## Mus musculus Jph1 – Junctophilin-1

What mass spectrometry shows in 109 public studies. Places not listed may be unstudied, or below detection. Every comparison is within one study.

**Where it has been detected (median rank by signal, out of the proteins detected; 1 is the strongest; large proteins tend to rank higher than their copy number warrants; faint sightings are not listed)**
muscle	#210 of 3500 (3 studies, 180 to 580)
flexor digitorum brevis muscle	#170 of 1700 (1 study)
quadriceps muscle	#250 of 3100 (3 studies, 140 to 310)
extensor digitorum longus muscle	#270 of 3400 (2 studies, 120 to 420)
skeletal muscle	#330 of 3200 (16 studies, middle half 270 to 500)
rectus femoris muscle	#310 of 2700 (1 study)
diaphragm	#520 of 6100 (1 study)
triceps brachii muscle	#320 of 2000 (1 study)
gastrocnemius muscle	#400 of 2700 (7 studies, 320 to 580)
skeletal muscle fibers	#410 of 1700 (2 studies, 290 to 530)
soleus muscle	#680 of 4200 (7 studies, 280 to 1400)
primary neurons	#1000 of 9200 (1 study)
muscle-tendon junction	#790 of 3400 (1 study)
tibialis anterior muscle	#600 of 1900 (4 studies, 360 to 640)
tendon	#1700 of 3600 (1 study)
epididymal white adipose tissue	#2300 of 4400 (1 study)
heart left ventricle	#2600 of 5100 (2 studies, 2500 to 2700)
cardiomyocytes	#2800 of 5800 (2 studies, 2400 to 3300)
heart	#2500 of 4500 (9 studies, middle half 2000 to 3200)
frontal cortex	#2800 of 5400 (2 studies, 1300 to 4200)
dentate gyrus granule cell layer	#2300 of 3700 (1 study)
right ventricle	#2800 of 5000 (2 studies, 2500 to 3000)
striatum	#3600 of 8300 (2 studies, 2500 to 4700)
cortical neurons	#3400 of 7300 (2 studies, 2800 to 4100)
left ventricle	#2900 of 4900 (4 studies, 2500 to 3200)
brain	#3600 of 7500 (8 studies, middle half 3000 to 4000)
colon	#3000 of 4800 (1 study)
prefrontal cortex	#3400 of 6200 (3 studies, 1900 to 3900)
hippocampus	#3200 of 5200 (17 studies, middle half 2500 to 3700)
cerebral cortex	#4000 of 7700 (2 studies)
left atrium	#3500 of 5300 (2 studies, 3300 to 3700)
muscle stem cells	#4000 of 5900 (2 studies, 3300 to 4800)
cerebellum	#4500 of 6700 (2 studies, 4400 to 4600)
kidney	#6100 of 11000 (1 study)
liver	#6400 of 11000 (1 study)

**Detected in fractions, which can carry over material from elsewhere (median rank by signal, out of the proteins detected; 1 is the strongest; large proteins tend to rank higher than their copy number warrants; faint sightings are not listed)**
skeletal muscle, integral membranes	#74 of 1100 (1 study)
skeletal muscle, insoluble fraction	#180 of 1800 (1 study)
skeletal muscle, soluble fraction	#290 of 3100 (1 study)
gastrocnemius muscle, soluble fraction	#380 of 4300 (1 study)
skeletal muscle, myofibrillar fraction	#300 of 1100 (1 study)

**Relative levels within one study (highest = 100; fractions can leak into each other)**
left ventricle 100, right ventricle 96, left atrium 49, right atrium 48
skeletal muscle 100, muscle-tendon junction 69, tendon 21
brain 100, kidney 58, liver 50
skeletal muscle 100, brain 8, heart 5
paw skin 100, sciatic nerve 65, dorsal root ganglion 29, dorsal spinal cord 22
hippocampus 100, frontal cortex 58, cerebellum 47, septum 43, down to olfactory bulb 24

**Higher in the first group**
4 weeks vs 1 week of age — brain of C57BL/6J mice — 2-fold (n=9)

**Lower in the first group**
COX10 knockout vs wild type — gastrocnemius muscle of adult male mice — 1.9-fold (n=3)
Rbm20-R636Q homozygous (DCM) vs wild type, both given PBS — hearts of mice — 1.5-fold (n=4)
Pkp2 conditional knockout vs control — right ventricle of mice — 1.6-fold (n=5)

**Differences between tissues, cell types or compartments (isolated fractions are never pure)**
kidney vs brain — Mus musculus — 1.8-fold lower (n=2)
left atrium vs left ventricle — heart tissue of mice — 2-fold lower (n=3)
liver vs brain — Mus musculus — 2-fold lower (n=2)
right atrium vs right ventricle — heart tissue of mice — 1.9-fold lower (n=3)
type IIx vs type I fibers — myosin-heavy-chain-immunolabeled, laser-microdissected skeletal muscle fibers from soleus and tibialis anterior of wild-type mice — 2.6-fold higher (n=13)
tendon vs central muscle — soleus muscle of mice, dissected into parts — 4.8-fold lower (n=4)
tendon vs muscle-tendon junction — soleus muscle of mice, dissected into parts — 3.5-fold lower (n=4)

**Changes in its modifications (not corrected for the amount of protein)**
K91 ubiquitylation (GlyGly on lysine) (Q9ET80): MuRF1 overexpression vs empty vector control — tibialis anterior muscle of adult C57BL/6 mice electroporated with plasmid — 1.7-fold lower (n=4)
S216 phosphorylation (Q9ET80): compound 258 (30 min) vs vehicle (30 min) — muscle bundles of mice — 2.3-fold higher (n=5)
S448 and/or S452 phosphorylation (Q9ET80): 72 h of epiblast-like cell induction vs untreated — mouse embryonic stem cells (E14TG2a) differentiated towards epiblast-like cells — 4.9-fold higher (n=4)
S452 phosphorylation (Q9ET80): pilocarpine-induced status epilepticus vs mock treatment, both 4 h after, diazepam given to both — hippocampus of adult male C57BL/6N mice — 1.3-fold lower (n=4)
S452 and/or Y456 phosphorylation (Q9ET80): 32 °C vs 37 °C, both in 350 mOsm/l medium — quiescent primary lung fibroblasts from mice, grown to confluence in culture — 1.4-fold higher (n=2)
S480 phosphorylation (Q9ET80): high KCl (56 mM, 5 min) vs low KCl (5.6 mM, 5 min) — cultured hippocampal neurons from mouse embryos (DIV21) — 1.4-fold higher (n=4)
S490 phosphorylation (Q9ET80): pilocarpine-induced status epilepticus vs mock treatment, both 4 h after, diazepam given to both — hippocampus of adult male C57BL/6N mice — 1.3-fold lower (n=4)
S496 phosphorylation (Q9ET80): compound 258 (2 h) vs vehicle (2 h) — muscle bundles of mice — 5.4-fold higher (n=5)
S496 phosphorylation (Q9ET80): compound 258 (30 min) vs vehicle (30 min) — muscle bundles of mice — 12-fold higher (n=5)
S584 phosphorylation (Q9ET80): high KCl (56 mM, 5 min) vs low KCl (5.6 mM, 5 min) — cultured hippocampal neurons from mouse embryos (DIV21) — 2.4-fold lower (n=4)
S584 phosphorylation (Q9ET80): compound 258 (2 h) vs vehicle (2 h) — muscle bundles of mice — 1.6-fold lower (n=5)